# ATP1B3 Sodium/potassium-transporting ATPase subunit beta-3 in Homo sapiens (entries 1 to 245 of 1225)

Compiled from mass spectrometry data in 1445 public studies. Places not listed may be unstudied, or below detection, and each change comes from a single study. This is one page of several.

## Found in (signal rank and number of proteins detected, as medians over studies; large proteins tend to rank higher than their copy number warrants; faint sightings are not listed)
skin tumor | #150 of 6500 (1 study)
OMM2.3 cells | #120 of 3300 (1 study)
IMR-90 cells | #220 of 7500 (1 study)
alveolar type 2 epithelial cells | #150 of 2600 (1 study)
BeWo b30 cells | #190 of 4000 (1 study)
SK-MEL-239 cells | #220 of 4700 (1 study)
SW1463 cells | #300 of 8600 (1 study)
Flp-In T-REx 293 cells | #290 of 8300 (1 study)
HCC1937 cells | #220 of 4100 (1 study)
cholangiocytes | #300 of 7500 (1 study)
telencephalic organoids | #270 of 5900 (1 study)
hTERT-BJ-5ta fibroblasts | #190 of 2300 (1 study)
ACH-3P cells | #200 of 2600 (1 study)
iPSC-derived endothelial cells | #340 of 6700 (1 study)
KYSE-270 cells | #380 of 8300 (1 study)
GP2d cells | #340 of 6200 (1 study)
skin organoid epidermis | #360 of 7100 (1 study)
HMy2.C1R cells | #380 of 7700 (1 study)
A431 cells | #340 of 6200 (4 studies, 130 to 1000)
SK-MEL-28 cells | #370 of 7000 (2 studies, 280 to 460)
iPSC-derived dopaminergic neurons | #440 of 8800 (1 study)
temporal artery | #310 of 4200 (1 study)
anterior lens capsule | #360 of 5500 (1 study)
pericytes (Homo sapiens with Human immunodeficiency virus 1 with Severe acute respiratory syndrome coronavirus 2) | #390 of 6500 (1 study)
pericytes (Homo sapiens with Severe acute respiratory syndrome coronavirus 2) | #410 of 6500 (1 study)
GAMG cells | #420 of 7000 (2 studies, 260 to 580)
N/TERT-1 keratinocytes | #420 of 6900 (1 study)
HFE145 cells | #250 of 2400 (1 study)
hCMEC/D3 cells | #380 of 5500 (2 studies, 350 to 410)
endothelial colony forming cells | #470 of 8300 (1 study)
intestinal organoid monolayers (Homo sapiens with microbial community) | #410 of 6300 (1 study)
HEK293A cells | #340 of 4400 (1 study)
UPMM3 cells | #290 of 3200 (1 study)
HGEK-16 gingival keratinocytes (Homo sapiens with Aggregatibacter actinomycetemcomitans) | #300 of 3300 (1 study)
NCI-H23 cells | #390 of 5400 (2 studies, 380 to 400)
HGEK-16 gingival keratinocytes (Homo sapiens with Aggregatibacter aphrophilus) | #300 of 3300 (1 study)
valve interstitial cells | #460 of 7600 (1 study)
EBC-1 cells | #380 of 5000 (2 studies, 250 to 510)
T-REx-293 cells | #460 of 7100 (2 studies, 450 to 480)
SW480 cells | #450 of 6500 (9 studies, middle half 280 to 770)
OMM2.5 cells | #330 of 3400 (1 study)
thoracic aorta | #480 of 6800 (1 study)
PEO1 cells | #460 of 6300 (1 study)
colon goblet cells | #500 of 6800 (1 study)
HFF-1 cells (Homo sapiens with Human betaherpesvirus 5) | #430 of 5100 (1 study)
U251 cells | #450 of 5400 (3 studies, 450 to 640)
cultured adipocytes | #480 of 6000 (1 study)
HGEK-16 gingival keratinocytes | #350 of 3100 (1 study)
HGEK-16 gingival keratinocytes (Homo sapiens with Aggregatibacter aphrophilus with Aggregatibacter actinomycetemcomitans) | #370 of 3300 (1 study)
LS1034 cells | #570 of 7900 (1 study)
HT-1080 cells | #450 of 5000 (5 studies, 410 to 610)
prostate tumor orthograft (Homo sapiens with Mus musculus) | #350 of 3000 (1 study)
HCT-15 cells | #500 of 5900 (2 studies, 460 to 540)
OV231 cells | #550 of 7200 (1 study)
HEK293 cells | #500 of 5700 (50 studies, middle half 390 to 710)
glioma stem cells | #560 of 7000 (3 studies, 220 to 1200)
embryonic stem cells | #560 of 7100 (6 studies, 330 to 1700)
MNT-1 cells | #510 of 5800 (2 studies, 390 to 620)
OVCAR-8 cells | #520 of 6000 (3 studies, 480 to 640)
293T cells (Homo sapiens with Severe acute respiratory syndrome coronavirus 2) | #590 of 7600 (1 study)
astrocytes (Homo sapiens with Severe acute respiratory syndrome coronavirus 2) | #510 of 5600 (1 study)
sperm | #390 of 3300 (8 studies, middle half 280 to 550)
293T cells | #500 of 5400 (2 studies, 430 to 580)
A375R cells | #520 of 5600 (1 study)
BE(2)-C cells | #520 of 5400 (2 studies, 470 to 560)
T24 cells | #530 of 5700 (3 studies, 460 to 1100)
KM12C cells | #580 of 6800 (1 study)
kidney endothelial cells | #650 of 8500 (1 study)
EA.hy926 cells | #630 of 7900 (2 studies, 590 to 670)
3D bone model | #410 of 3300 (1 study)
lung endothelial cells | #660 of 8500 (1 study)
DKFZ-BT66 cells | #540 of 5700 (1 study)
cardiac endothelial cells | #660 of 8400 (1 study)
CuFi-5 cells | #440 of 3700 (1 study)
bile duct | #490 of 4600 (1 study)
COR-L24 cells | #660 of 8500 (1 study)
astrocytes (Homo sapiens with Human immunodeficiency virus 1 with Severe acute respiratory syndrome coronavirus 2) | #540 of 5600 (1 study)
JJN-3 cells | #660 of 8400 (1 study)
H4 neuroglioma cells | #430 of 3500 (1 study)
MV4-11 cells | #580 of 6300 (6 studies, 390 to 970)
MDA-MB-415 cells | #460 of 4000 (1 study)
liver endothelial cells | #670 of 8400 (1 study)
NCH82 cells | #370 of 2600 (1 study)
LM3 cells | #540 of 5300 (1 study)
WM239A cells | #630 of 7200 (1 study)
UPMM2 cells | #410 of 3000 (1 study)
organotypic epidermis | #620 of 6700 (1 study)
brain endothelial cells | #710 of 8500 (1 study)
NT2 cells | #610 of 6100 (2 studies, 410 to 810)
OVCAR-3 cells | #670 of 7300 (3 studies, 570 to 710)
epidermal keratinocytes | #460 of 3400 (2 studies, 390 to 520)
PSN1 cells | #750 of 8900 (1 study)
microglia | #680 of 7200 (1 study)
Kasumi-1 cells | #570 of 5200 (2 studies, 280 to 870)
Huh7 xenograft tumor (Homo sapiens with Mus musculus) | #530 of 4400 (1 study)
pericytes | #640 of 6500 (1 study)
blood outgrowth endothelial cells | #740 of 8300 (1 study)
AMO-1 cells | #510 of 3900 (2 studies, 430 to 590)
iPSC-derived midbrain dopaminergic neurons | #670 of 6800 (2 studies, 470 to 870)
iPSC-derived neurons | #670 of 6800 (6 studies, 600 to 910)
proximal tubular epithelial cells | #660 of 6400 (1 study)
trophectoderm-like cells | #760 of 8600 (1 study)
SCC61 cells | #470 of 3300 (1 study)
pancreatic stellate cells | #540 of 4200 (1 study)
MCF10A cells | #550 of 4500 (10 studies, middle half 400 to 880)
pancreatic ductal adenocarcinoma cells | #310 of 1400 (1 study)
glioblastoma stem cells | #450 of 2900 (2 studies, 200 to 700)
Ramos cells | #560 of 4500 (5 studies, 380 to 1300)
induced pluripotent stem cells | #710 of 7200 (19 studies, middle half 580 to 1000)
lung microvascular endothelial cells | #560 of 4600 (1 study)
occipital artery | #540 of 4200 (1 study)
patient-derived glioblastoma cells | #540 of 4100 (1 study)
LNCaP cells | #600 of 5000 (8 studies, middle half 350 to 1100)
92-1 cells | #460 of 2900 (1 study)
adipose-derived stem cells | #480 of 3100 (1 study)
articular chondrocytes | #740 of 7200 (1 study)
dermal microvascular endothelial cells | #720 of 6700 (2 studies, 290 to 1100)
left ventricle myocardium | #470 of 2800 (1 study)
SK-MEL-2 cells | #720 of 6600 (1 study)
Ewing sarcoma cells | #760 of 7300 (1 study)
osteoblasts | #760 of 7100 (1 study)
iPSC-derived cardiomyocyte differentiation culture | #590 of 4400 (1 study)
1411H cells | #410 of 2100 (1 study)
SF188 cells | #480 of 2800 (1 study)
tumor pericytes | #680 of 5600 (1 study)
A375 cells | #690 of 5800 (15 studies, middle half 570 to 860)
SQ20B cells | #520 of 3200 (1 study)
HaCaT cells (Homo sapiens with Human alphaherpesvirus 1) | #700 of 5800 (1 study)
olfactory neuroepithelial cells | #500 of 2900 (1 study)
cerebral organoids | #700 of 5700 (8 studies, middle half 610 to 1100)
OCI-Ly1 cells | #820 of 7900 (1 study)
LPS141 cells | #760 of 6600 (1 study)
stem cell-derived cerebral organoids | #690 of 5600 (1 study)
liver sinusoidal endothelial cells | #770 of 6800 (1 study)
Huh7 cells | #780 of 7000 (12 studies, middle half 400 to 900)
hepatic stellate cells | #750 of 6400 (1 study)
HEL cells | #700 of 5500 (1 study)
pancreatic cancer cells | #750 of 6300 (3 studies, 540 to 1200)
ChiPS4 cells | #590 of 3900 (1 study)
DAOY cells | #740 of 5900 (2 studies, 580 to 890)
neural stem cells | #880 of 8400 (2 studies, 570 to 1200)
oral squamous cell carcinoma | #650 of 4600 (1 study)
OECM-1 cells | #790 of 6700 (1 study)
HFF-1 cells | #660 of 4700 (4 studies, 540 to 810)
LUHMES cells | #660 of 4700 (2 studies, 440 to 880)
HEK293T cells | #690 of 5100 (48 studies, middle half 520 to 910)
A673 cells | #750 of 5900 (2 studies, 490 to 1000)
gingival epithelial cells | #330 of 1100 (1 study)
PL-21 cells | #750 of 5700 (1 study)
KGN cells | #630 of 4100 (3 studies, 370 to 830)
iPSC-derived cortical neurons | #740 of 5500 (2 studies, 560 to 920)
dermal fibroblasts | #730 of 5300 (10 studies, middle half 610 to 1000)
143B cells | #680 of 4500 (1 study)
intestine | #470 of 2200 (1 study)
MFM223 and MDA-MB-231 cells | #840 of 6900 (1 study)
PLB-985 cells | #780 of 5900 (1 study)
SaOS-2 cells | #740 of 5400 (2 studies, 650 to 830)
451Lu cells | #640 of 4000 (1 study)
HEK293 Flp-In cells | #930 of 8400 (1 study)
iPSC-derived cardiac cells | #840 of 6800 (1 study)
aortic endothelial cells | #800 of 6100 (2 studies, 660 to 940)
HCT116 cells | #740 of 5300 (33 studies, middle half 580 to 950)
HMC3 cells | #920 of 8100 (2 studies, 460 to 1400)
ML-2 cells | #780 of 5800 (1 study)
2102Ep cells | #580 of 3200 (1 study)
SD-1 cells | #780 of 5700 (1 study)
CD4+ T cells | #740 of 5200 (4 studies, 430 to 1600)
cardiac fibroblasts | #580 of 3200 (2 studies, 390 to 780)
HL-60 cells | #700 of 4600 (6 studies, 320 to 1100)
U-87 MG cells | #750 of 5200 (4 studies, 300 to 1300)
SIG-M5 cells | #800 of 5800 (1 study)
HepG2 cells | #800 of 5800 (21 studies, middle half 580 to 1000)
epidermis of skin equivalent | #640 of 3700 (1 study)
gastric cancer cell lines | #920 of 7500 (1 study)
epidermis | #480 of 2100 (4 studies, 260 to 1000)
Huh7 cells (Homo sapiens with SARS coronavirus) | #850 of 6500 (1 study)
cultured cancer cells | #970 of 8300 (1 study)
AC16 cells | #860 of 6500 (2 studies, 710 to 1000)
Ishikawa cells | #790 of 5400 (2 studies, 630 to 940)
dermal lymphatic endothelial cells | #730 of 4600 (1 study)
Mono-Mac-6 cells | #830 of 6000 (1 study)
brain organoids (Homo sapiens with Oropouche virus) | #780 of 5200 (1 study)
MOLM-13 cells | #750 of 4800 (4 studies, 370 to 1100)
myotubes | #550 of 2500 (3 studies, 490 to 1200)
KG-1a cells | #840 of 6000 (1 study)
VCaP cells | #860 of 6300 (2 studies, 690 to 1000)
THP-1 cells (Homo sapiens with Mycobacterium marinum) | #600 of 3100 (1 study)
intracellular in epithelial cells (Pseudomonas aeruginosa with Homo sapiens) | #710 of 4200 (1 study)
BT-20 cells | #850 of 6000 (2 studies, 400 to 1300)
HFF-1 cells (Homo sapiens with Monkeypox virus) | #610 of 3000 (1 study)
MEG-01 cells | #940 of 7300 (2 studies, 520 to 1400)
JSQ-3 cells | #630 of 3300 (1 study)
JHOC-5 cells | #910 of 6900 (2 studies, 830 to 1000)
bone marrow mesenchymal stromal cells | #770 of 4800 (2 studies, 550 to 990)
brown adipocytes | #610 of 3100 (1 study)
SKOV3-IP1 cells | #880 of 6300 (1 study)
HUVEC | #870 of 6000 (7 studies, 330 to 1100)
HSMM-C3 cells | #720 of 4100 (1 study)
head and neck squamous cell carcinoma tumor | #1100 of 9200 (1 study)
skin fibroblasts | #740 of 4300 (8 studies, middle half 560 to 1100)
OCI-AML5 cells | #870 of 5900 (1 study)
granulosa cells | #720 of 4000 (4 studies, 270 to 1000)
activated CD4+ T cells | #670 of 3400 (1 study)
UPMD2 cells | #640 of 3200 (1 study)
RC-K8 cells | #1000 of 7800 (1 study)
HMEC-1 cells | #660 of 3300 (1 study)
VL-17A cells | #900 of 6100 (1 study)
keratinocytes | #740 of 4100 (6 studies, 580 to 1500)
OKF6/TERT1 cells | #740 of 4100 (1 study)
RMG-1 cells | #580 of 2500 (1 study)
T cells | #710 of 3700 (7 studies, 480 to 1300)
SK-MEL-147 cells | #1000 of 8000 (1 study)
VM-Cub-1 cells | #570 of 2400 (1 study)
LN-229 cells | #620 of 2900 (1 study)
SK-N-BE(2)-C cells | #800 of 4700 (1 study)
prostate cancer organoids | #980 of 7100 (1 study)
PEER cells | #690 of 3400 (1 study)
CD4+CCR6+ T cells | #830 of 5000 (1 study)
rectal cancer | #750 of 4000 (1 study)
prostate tumor xenograft | #460 of 1500 (1 study)
HSC-6 cells | #670 of 3200 (1 study)
SKM-1 cells | #920 of 6000 (1 study)
U1 cells (Homo sapiens with Human immunodeficiency virus 1) | #950 of 6400 (1 study)
coronary artery smooth muscle cells | #720 of 3600 (2 studies, 660 to 780)
ARPE-19 cells | #970 of 6600 (2 studies, 780 to 1200)
SUM159PT cells | #890 of 5500 (5 studies, 670 to 1200)
prostate cancer cells | #810 of 4500 (4 studies, 320 to 1700)
QH cells | #710 of 3500 (1 study)
WPMY-1 cells | #670 of 3100 (1 study)
Mast97 cells | #1100 of 8700 (1 study)
WI-38 cells | #610 of 2500 (1 study)
LS174T cells | #840 of 4700 (2 studies, 530 to 1200)
LGG275 astrocytoma cells | #890 of 5300 (1 study)
CHLA-266 cells | #640 of 2700 (1 study)
Huh7 cells (Homo sapiens with Severe acute respiratory syndrome coronavirus 2) | #940 of 5900 (2 studies, 860 to 1000)
SiHa cells (Homo sapiens with Human papillomavirus type 16) | #770 of 3900 (1 study)
BT-549 cells | #940 of 5900 (4 studies, 300 to 2400)
MM6 cells | #950 of 5900 (1 study)
ERα-CALUX cells | #850 of 4700 (1 study)
RS4;11 cells | #950 of 5800 (1 study)
pheochromocytoma cells | #750 of 3600 (1 study)
bladder cancer cell lines | #870 of 4900 (1 study)
RD cells | #1100 of 7700 (2 studies)
BPH1 cells | #500 of 1600 (1 study)
DU145 cells | #980 of 6200 (2 studies, 480 to 1500)